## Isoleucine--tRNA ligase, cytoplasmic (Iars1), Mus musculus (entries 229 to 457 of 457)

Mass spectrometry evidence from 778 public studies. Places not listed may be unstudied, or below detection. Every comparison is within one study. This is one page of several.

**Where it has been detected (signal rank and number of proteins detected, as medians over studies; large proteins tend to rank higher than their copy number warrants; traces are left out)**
• midbrain | rank 1200 of 5100 (1 study)
• cardiac endothelial cells | rank 780 of 2100 (1 study)
• glomerular endothelial cells | rank 1100 of 4000 (1 study)
• kidney | rank 1200 of 5200 (23 studies, middle half 920 to 1400)
• oocytes and preimplantation embryos | rank 880 of 2600 (1 study)
• pelvis | rank 1400 of 6100 (1 study)
• lung neutrophils | rank 1100 of 4000 (2 studies, 930 to 1300)
• brain | rank 1300 of 5300 (39 studies, middle half 800 to 1600)
• colon | rank 1000 of 3300 (12 studies, middle half 860 to 1300)
• gastrocnemius muscle | rank 1100 of 3800 (4 studies, 580 to 1300)
• hippocampal CA pyramidal cell layer | rank 1100 of 3800 (1 study)
• soleus muscle | rank 1300 of 4800 (5 studies, 750 to 1800)
• Hoxb8 progenitor cells | rank 1200 of 4800 (1 study)
• femur | rank 1400 of 6200 (1 study)
• bone marrow inflammatory monocytes | rank 1500 of 6700 (1 study)
• cultured hippocampal neurons | rank 1200 of 4400 (1 study)
• thoracic aorta | rank 1700 of 7900 (1 study)
• skeletal muscle | rank 1100 of 3300 (15 studies, middle half 700 to 1300)
• bone marrow-derived dendritic cells | rank 1000 of 2900 (2 studies, 930 to 1100)
• nucleus accumbens | rank 1400 of 5400 (1 study)
• intestinal smooth muscle | rank 590 of 960 (1 study)
• aorta | rank 1300 of 4400 (3 studies, 1100 to 2100)
• intestine | rank 1500 of 6000 (4 studies, 750 to 2900)
• peritoneal macrophages | rank 1600 of 6800 (1 study)
• cortical thymic epithelial cells | rank 1100 of 2900 (1 study)
• blood plasma | rank 970 of 2400 (1 study)
• paw skin | rank 1600 of 6900 (2 studies, 1500 to 1800)
• GT1-7 cells | rank 1200 of 3700 (1 study)
• intestinal villus | rank 640 of 1000 (1 study)
• cerebellum | rank 1500 of 5700 (8 studies, middle half 1500 to 1700)
• kidney tubules | rank 1600 of 6100 (2 studies, 1500 to 1700)
• gonadal white adipocytes | rank 1800 of 7600 (1 study)
• lung | rank 1500 of 5800 (17 studies, middle half 1300 to 1900)
• hippocampus | rank 1400 of 4500 (37 studies, middle half 960 to 1800)
• heart | rank 1300 of 3700 (31 studies, middle half 820 to 1500)
• LSK hematopoietic stem and progenitor cells | rank 820 of 1500 (1 study)
• cornea | rank 710 of 1100 (1 study)
• pulmonary artery smooth muscle cells | rank 1000 of 2200 (1 study)
• type II pneumocytes | rank 850 of 1600 (1 study)
• frontal cortex | rank 1600 of 5400 (2 studies, 1400 to 1700)
• glomerulus | rank 1400 of 4200 (5 studies, 920 to 3400)
• brain endothelial cells | rank 1500 of 4900 (4 studies, 1200 to 1700)
• fetal liver HSPCs | rank 1300 of 3800 (1 study)
• microglia | rank 1600 of 5200 (9 studies, middle half 820 to 2700)
• olfactory bulb | rank 1300 of 3600 (3 studies, 850 to 2200)
• mesangial cells | rank 1300 of 3500 (1 study)
• intestinal crypts | rank 1400 of 3800 (2 studies, 480 to 2200)
• cerebral cortex | rank 1500 of 4500 (15 studies, middle half 1100 to 1800)
• quadriceps muscle | rank 1200 of 3100 (3 studies, 430 to 1300)
• RIL-175 cells | rank 980 of 1900 (1 study)
• gonadal adipose tissue | rank 1800 of 6400 (1 study)
• bone marrow-derived dendritic cells (Mus musculus with Murine coronavirus) | rank 1200 of 2600 (1 study)
• sciatic nerve | rank 1700 of 5500 (6 studies, 710 to 2900)
• blood myeloid cells | rank 1800 of 6000 (1 study)
• hypothalamus | rank 1800 of 6200 (6 studies, 1300 to 2300)
• monocytic MDSCs | rank 1000 of 1900 (1 study)
• subcutaneous adipose tissue | rank 2200 of 8700 (1 study)
• saliva | rank 1200 of 2700 (1 study)
• striatum | rank 1800 of 5700 (7 studies, 850 to 3300)
• muscle-tendon junction | rank 1400 of 3400 (1 study)
• brown adipose tissue | rank 1600 of 4600 (9 studies, middle half 1200 to 1800)
• subcutaneous white adipose tissue | rank 1900 of 6100 (3 studies, 1400 to 2200)
• brainstem | rank 1400 of 3300 (1 study)
• kidney (Mus musculus with Mouse kidney parvovirus) | rank 1100 of 2100 (1 study)
• cortex | rank 1600 of 4200 (3 studies, 1400 to 2900)
• kidney abscess (Mus musculus with Staphylococcus aureus) | rank 1100 of 2100 (1 study)
• heart infarct border zone | rank 1300 of 2900 (1 study)
• superior mesenteric artery | rank 1200 of 2400 (1 study)
• prostate | rank 1400 of 3100 (2 studies, 1100 to 1700)
• bone marrow-derived macrophages (Mus musculus with Mycobacterium avium) | rank 1200 of 2100 (1 study)
• nucleus pulposus | rank 1700 of 4300 (1 study)
• epididymal white adipose tissue | rank 1900 of 5500 (4 studies, 1100 to 2500)
• Hoxb8-derived neutrophils | rank 1600 of 3900 (1 study)
• tibialis anterior muscle | rank 1200 of 2000 (3 studies, 790 to 1300)
• astrocytes | rank 2200 of 6800 (2 studies, 1200 to 3100)
• dentate gyrus granule cell layer | rank 1600 of 3700 (1 study)
• back skin dermis | rank 1200 of 1900 (1 study)
• aortic root | rank 1400 of 2400 (1 study)
• cortical GFP-negative cells | rank 1700 of 3900 (2 studies, 1200 to 2300)
• ear dermis | rank 1200 of 2000 (1 study)
• tendon | rank 1500 of 3000 (2 studies)
• kidney cortex | rank 1200 of 1800 (1 study)
• visceral adipose tissue | rank 2300 of 6300 (2 studies, 2000 to 2600)
• mast cells | rank 2400 of 6600 (1 study)
• spinal cord | rank 1700 of 3400 (4 studies, 1300 to 2100)
• marginal zone B cells | rank 2100 of 4900 (1 study)
• splenic marginal zone B cells | rank 2100 of 4900 (1 study)
• ventral tegmental area | rank 1700 of 3200 (1 study)
• dentate gyrus | rank 2000 of 3800 (2 studies, 1700 to 2200)
• splenic red pulp macrophages | rank 2700 of 6400 (1 study)
• cerebrospinal fluid | rank 1900 of 2800 (1 study)
• liver-recruited macrophages | rank 2700 of 4600 (1 study)

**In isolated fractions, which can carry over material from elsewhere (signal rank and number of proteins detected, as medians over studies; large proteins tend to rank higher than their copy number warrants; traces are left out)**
• primary myoblasts, cytoplasm | rank 81 of 3800 (1 study)
• gastrocnemius muscle, soluble fraction | rank 120 of 4300 (1 study)
• J774 macrophages, light membranes | rank 120 of 3100 (1 study)
• neocortex, 80S ribosomes | rank 100 of 2200 (1 study)
• SCLC cells, extracellular vesicles | rank 140 of 2300 (1 study)
• RAW264.7 osteoclast-like cells, extracellular vesicles | rank 81 of 610 (1 study)
• skeletal muscle, cytosol | rank 130 of 1500 (1 study)
• embryonic stem cells, ribosome pellet | rank 91 of 730 (1 study)
• embryonic fibroblasts, cytoplasm | rank 160 of 2000 (1 study)
• embryonic fibroblasts, membranes | rank 220 of 3700 (1 study)
• C2C12 cells, cytoplasm | rank 310 of 6900 (1 study)
• pancreas, soluble fraction | rank 240 of 4000 (1 study)
• macrophages, ribosomes | rank 150 of 1400 (1 study)
• mesothelial cells, cytosol | rank 280 of 4200 (1 study)
• embryonic stem cells, cytosol | rank 260 of 3300 (1 study)
• embryonic stem cells, ribosome-associated proteins | rank 120 of 730 (1 study)
• neocortex, polysomes | rank 210 of 2000 (1 study)
• embryonic fibroblasts, chromatin gradient fraction 2 | rank 220 of 1900 (1 study)
• cortical neurons, membranes | rank 250 of 1900 (1 study)
• MH-S cells, extracellular vesicles | rank 390 of 4300 (1 study)
• dermal microvascular endothelial cells, extracellular vesicles | rank 350 of 3300 (1 study)
• Engelbreth-Holm-Swarm sarcoma, extracellular matrix | rank 260 of 1600 (1 study)
• T-cell blasts, exosomes | rank 390 of 3500 (1 study)
• retina, membranes | rank 430 of 4200 (1 study)
• hepatic stellate cells, cytosol | rank 380 of 3100 (1 study)
• embryonic stem cells, mitotic chromosomes | rank 390 of 3100 (1 study)
• small intestinal epithelial cells, cytosol | rank 510 of 4900 (1 study)
• bone marrow, cytoplasm | rank 630 of 7300 (1 study)
• lung, extracellular vesicles | rank 460 of 3600 (1 study)
• iKras PDAC cells, OOPS organic phase | rank 420 of 2800 (1 study)
• epiblast stem cells, chromatin | rank 530 of 4000 (1 study)
• MIN6 cells, extracellular vesicles | rank 280 of 1100 (1 study)
• mesothelial cells, membranes | rank 670 of 6000 (1 study)
• liver, cytoplasm | rank 710 of 6600 (1 study)
• splenic dendritic cells, intracellular compartment | rank 340 of 1500 (1 study)
• heart left ventricle, soluble fraction | rank 560 of 3800 (1 study)
• pancreatic cancer cells, culture medium | rank 480 of 2800 (1 study)
• intestinal organoids, mitochondria | rank 490 of 2700 (1 study)
• cerebral cortex, cytosol | rank 890 of 8200 (1 study)
• stem cells, chromatin | rank 670 of 4300 (1 study)
• hippocampus, cytosol | rank 910 of 7800 (1 study)
• reprogrammed hepatocytes, culture medium | rank 440 of 1700 (1 study)
• blood plasma, extracellular vesicles | rank 430 of 1500 (1 study)
• cerebral cortex, synaptoneurosomes | rank 1000 of 8600 (1 study)
• liver, post-nuclear supernatant | rank 720 of 3800 (1 study)
• bone marrow neutrophils, neutrophil extracellular traps | rank 820 of 4600 (1 study)
• brain, membranes | rank 780 of 4300 (2 studies, 550 to 1000)
• cancer-associated fibroblasts, culture medium | rank 700 of 3400 (1 study)
• retina photoreceptor segments, photoreceptor segments | rank 680 of 3000 (1 study)
• 9091 pancreatic cancer cells, culture medium | rank 660 of 2700 (1 study)
• embryonic stem cells, nuclear extract | rank 650 of 2700 (1 study)
• C2C12 cells, nucleus | rank 990 of 5800 (1 study)
• 8661 pancreatic cancer cells, culture medium | rank 680 of 2600 (1 study)
• skeletal muscle, soluble fraction | rank 740 of 3100 (1 study)
• frontal cortex, synaptosomes | rank 780 of 3000 (1 study)
• cortical neuron soma, soma | rank 1100 of 5800 (1 study)
• bone marrow neutrophils, neutrophil extracellular traps (Mus musculus with SFTS virus) | rank 950 of 4200 (1 study)
• T-cell blasts, T-cell immunological synaptosomes | rank 870 of 3300 (1 study)
• embryonic stem cells, nucleus | rank 1100 of 5400 (2 studies, 230 to 2000)
• brain endothelial cells, extracellular vesicles | rank 1100 of 4900 (1 study)
• heart, membranes | rank 1200 of 4900 (1 study)
• pluripotent stem cells, chromatin | rank 1300 of 5600 (1 study)
• liver, nuclear extract | rank 1600 of 6500 (1 study)
• small intestinal epithelial cells, membranes | rank 1600 of 6400 (1 study)
• cerebral cortex, synaptosomes | rank 1700 of 6400 (2 studies, 1200 to 2200)
• hippocampus, synaptosomes | rank 1800 of 6400 (2 studies, 1300 to 2300)
• gonadal white adipocytes, culture medium | rank 1900 of 6900 (1 study)
• lung, nuclear extract | rank 2200 of 7400 (1 study)
• bone marrow, membranes | rank 2400 of 8500 (1 study)

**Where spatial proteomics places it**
• cytosol | RAW264.7 cells
• cytoplasm | liver

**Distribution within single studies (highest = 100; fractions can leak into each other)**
• thymus 100, spleen 53, kidney 8, lung 1
• BV-2 cells 100, cultured microglia 51, microglia 15
• liver 100, kidney 68, brain 55
• bone marrow 100, spleen 79, stomach 67, liver 59, down to subcutaneous white adipose tissue 28
• dorsal root ganglion 100, paw skin 22, dorsal spinal cord 14, sciatic nerve 13
• fractions of neural stem cells: cytosol 100, whole 52, nucleus 17
• fractions of 4T1 cells: small extracellular vesicles 100, large extracellular vesicles 99, 2800 g pellet 77, blebbisomes 40, down to motile vesicles 3

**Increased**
• primary B cells from mouse lymph nodes, activated in culture; LPS + IL-4 stimulation vs naive: 5× (n=3)
• primary B cells from mouse lymph nodes; activated vs naive: 3.7× (n=3)
• CD19+ B cells sorted from lymph nodes of adult C57BL/6 mice; LPS and IL-4 (24 h) vs naive: 3× (n=3)
• splenic CD23+ B cells from mice, purified and stimulated in vitro; TLR9 ligand added vs none, in wild-type B cells stimulated with anti-IgM and anti-CD40: 1.7× (n=4)
• splenic CD23+ B cells from mice, purified and stimulated in vitro; TLR9 ligand added vs none, in Rock1 knockout B cells stimulated with anti-IgM and anti-CD40: 1.8× (n=4)
• B cells purified from lymph nodes of adult C57BL/6 mice; anti-CD40 (40 h) vs naive: 1.9× (n=3)
• B cells purified from lymph nodes of adult C57BL/6 mice; anti-CD40 + IL-4 (40 h) vs naive: 2.5× (n=3)
• B cells purified from lymph nodes of adult C57BL/6 mice; anti-IgM (40 h) vs naive: 3.4× (n=3)
• B cells purified from lymph nodes of adult C57BL/6 mice; anti-IgM + anti-CD40 (40 h) vs naive: 3.7× (n=3); this study has 2 more such comparisons
• naive CD4 T cells sorted from lymph nodes of mice; 24 h anti-CD3/CD28 activation vs resting, wild type: 3.2× (n=3)
• CD8+ T cells from wild-type mice; CD3/CD28 stimulation for 48 h vs not stimulated, Foxk1 knockout: 3.5× (n=4)
• mouse embryonic fibroblasts and early iPSC colonies during reprogramming with Yamanaka factors; day 3 vs day 0 of reprogramming, wild-type: 1.5× (n=3)
• mouse embryonic fibroblasts and early iPSC colonies during reprogramming with Yamanaka factors; day 3 vs day 0 of reprogramming, CYLD-deficient: 1.7× (n=3)
• epididymal visceral white adipose tissue of mice; 4 weeks high-fat diet then 4 weeks chow vs 8 weeks regular chow: 4.5× (n=5)
• gastrocnemius muscle of adult male mice; muscle-specific Taz knockout vs wild type, both on high-fat control diet: 1.5× (n=5)
• medium conditioned for 24 h by gonadal white adipose tissue adipocytes from high-fat-diet-fed mice; medium from Atg7 knockout adipocytes vs medium from wild type adipocytes, both on high-fat diet: 1.8× (n=4)
• heart tissue of mice; heterozygous Chchd10 mutant knock-in vs wild type: 1.7× (n=4)
• heart of young mice; cardiac-specific Cox10 knockout vs wild type: 1.7× (n=5)
• hearts of mice; Rbm20-R636Q homozygous (DCM) vs wild type, both given PBS: 1.5× (n=4)
• NP-40 soluble fraction of left ventricles of 14-17 week old mice; Rbm20 P635L knock-in vs wild type: 1.4× (n=6)
• NP-40 soluble fraction of left ventricles of 14-17 week old mice; Rbm20 R636Q knock-in vs wild type: 1.5× (n=6)
• NP-40 soluble fraction of left ventricles of 14-17 week old mice; Rbm20 knockout vs wild type: 1.4× (n=4)
• Slc33a1 knockout KPK mouse lung cancer cells; Slc33a1 knockout with empty vector vs Slc33a1 cDNA add-back: 1.3× (n=3)
• naive CD4+ T cells purified from spleens of mice; 24 h activation with anti-CD3/CD28 vs resting, young mice: 3.6× (n=3)
• primary hepatocytes isolated from liver of adult male C57BL/6NTac mice and 2D-cultured vs liver of adult male C57BL/6NTac mice; 24 h 2D culture of primary hepatocytes vs whole liver: 7.7× (n=8)
• sperm from the cauda epididymis of 8-week-old male mice; Tmem232 knockout vs wild type: 1.6× (n=3)
• flow-sorted splenic CD4+ T cells from Plasmodium chabaudi-infected mice at day 6 of infection; activated (CD11a-positive) vs control (CD11a-negative) CD4+ T cells, in wild-type mice: 1.8× (n=3)
• flow-sorted splenic CD4+ T cells from Plasmodium chabaudi-infected mice at day 6 of infection; activated (CD11a-positive) vs control (CD11a-negative) CD4+ T cells, in P2rx7 knockout mice: 1.9× (n=3)

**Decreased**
• conditioned medium of lethally irradiated mouse 3T3-J2 fibroblast feeder cells; low-quality vs standard-quality feeder layer, medium at 16 h: quantified only in SQ 16 h (n=3)
• secreted proteins in concentrated culture supernatant of mouse 9091 pancreatic cancer cells; trametinib plus nintedanib (7 days) vs untreated: 1.6× (n=3)
• primary B cells from mouse lymph nodes, activated in culture; rapamycin vs no rapamycin, both with anti-IgM + anti-CD40 + IL-4: 1.7× (n=3)
• crude synaptic vesicle fraction from brains of mice; 3 months vs 1 month old, wild type: 1.8× (n=3)
• epiblast-like cells differentiated for 48 h from mouse J1 embryonic stem cells vs naive mouse J1 embryonic stem cells cultured in 2i/LIF; epiblast-like cells (48 h differentiation) vs naive embryonic stem cells, both wild type: 2.6× (n=3)
• inguinal white adipose tissue of adult male C57BL/6J mice; high-fat diet-induced obesity vs chow-fed control: 1.7× (n=5)
• matrix vesicles isolated from extracellular matrix of MC3T3-E1 mouse osteoblast cultures; day 21 vs day 7 of osteogenic differentiation: 1.7× (n=3)
• sciatic nerve of C57BL/6J mice; 14-week-old vs 4-week-old females: 1.6× (n=3)

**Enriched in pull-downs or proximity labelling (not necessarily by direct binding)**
• streptavidin pull-downs of biotinylated proteins from BV-2 mouse microglia expressing TurboID alone vs streptavidin pull-downs of biotinylated proteins from untransduced BV-2 mouse microglia; TurboID-expressing cells vs untransduced cells, both with biotin and PBS: quantified only in TurboID PBS (n=3)
• anti-KLF5 and control IgG immunoprecipitations from mouse E14 embryonic stem cells; KLF5 antibody pull-down vs IgG control: quantified only in ESC KLF5 (n=3)
• GFP-Trap pull-downs from N-WASP CRISPR knockout mouse KPC pancreatic cancer cells stably expressing GFP or GFP-N-WASP; GFP-N-WASP pull-down vs GFP alone, both stimulated with LPA for 15 min: 2.3× (n=3)
• streptavidin pull-downs with biotinylated RNA oligonucleotides from lysate of mouse NSC-34 cells; Biotin-pd7SK pull-down vs scrambled Biotin-scr control: 200× (n=3)
• pull-downs with biotinylated peptides from sciatic nerve axoplasm of mice; R3 peptide pull-down vs A3 control peptide pull-down: quantified only in R3 peptide (n=3)
• pull-downs with biotinylated peptides from sciatic nerve axoplasm of mice; R4 peptide pull-down vs N4 control peptide pull-down: quantified only in R4 peptide (n=3)
• sciatic nerve axoplasm of mice, pulled down with biotinylated RNA; B2 SINE 5' fragment RNA pull-down vs biotin-only pull-down: 2.9× (n=3)
• sciatic nerve axoplasm of mice, pulled down with biotinylated RNA; B2 SINE 3' fragment RNA pull-down vs biotin-only pull-down: 2.4× (n=3)

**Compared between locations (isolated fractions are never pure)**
• extracellular vesicles from mouse 4T1 breast cancer cells; MoVes vs small EVs: 27× lower (n=3)
• extracellular vesicles from mouse 4T1 breast cancer cells; MoVes vs large EVs: 35× lower (n=3)
• Mus musculus; dentate gyrus granule cells vs CA pyramidal cells: 1.8× lower (n=2)
• Mus musculus; dorsal spinal cord vs dorsal root ganglia: 7.1× lower (n=6)
• Mus musculus nuclear extract; kidney vs liver, ZT4: 2.3× lower (n=3)
• Mus musculus nuclear extract; kidney vs liver, ZT7: 1.9× lower (n=3)
• Mus musculus; liver vs brain: 1.7× higher (n=2)
• Mus musculus; liver vs brain: 1.8× higher (n=2)
• Mus musculus nuclear extract; lung vs liver, ZT7: 2.4× lower (n=3)
• mouse neural stem cells; nucleus vs whole cell input: 3.1× lower (n=4)
• mouse neural stem cells; nucleus vs cytosol: 6× lower (n=4)
• Mus musculus; outer nuclear layer vs photoreceptor segments, in control mice: 1.8× lower (n=6)
• Mus musculus T-cell blasts; TIS vs parental cell lysate: 2.4× lower (n=3)
• Mus musculus T-cell blasts; exosomes vs parental cell lysate: 4× lower (n=3)
• Mus musculus T-cell blasts; TIS vs parental cell lysate: 3.2× lower (n=3)